# CELE_F48D6.4 28S ribosomal protein S36, mitochondrial in Caenorhabditis elegans

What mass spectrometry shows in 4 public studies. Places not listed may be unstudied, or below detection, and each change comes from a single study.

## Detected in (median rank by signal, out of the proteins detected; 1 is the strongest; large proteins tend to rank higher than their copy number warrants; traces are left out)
intestine — #1500 of 2100 (1 study)
whole body — #2700 of 4900 (2 studies, 2200 to 3200)

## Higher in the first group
UV-B (60 mJ/cm2, 6 h) vs mock treatment, in whole L1 larvae of Caenorhabditis elegans (wild type N2): 30x (n=5)
UV-B (60 mJ/cm2, 6 h) vs mock treatment, in whole L1 larvae of Caenorhabditis elegans lin-52(n771) mutants: 8.3x (n=5)

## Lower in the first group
day 15 vs day 1 of adulthood, wild type, in whole adult C. elegans worms: quantified only in WT day 1 (n=4)

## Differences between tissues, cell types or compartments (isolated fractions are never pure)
gonad vs intestine, single-worm tissue, in Caenorhabditis elegans: quantified only in intestine, 1 worm (n=6)
gonad vs intestine, tissue pooled from five worms, in Caenorhabditis elegans: quantified only in intestine, 5 worms (n=4)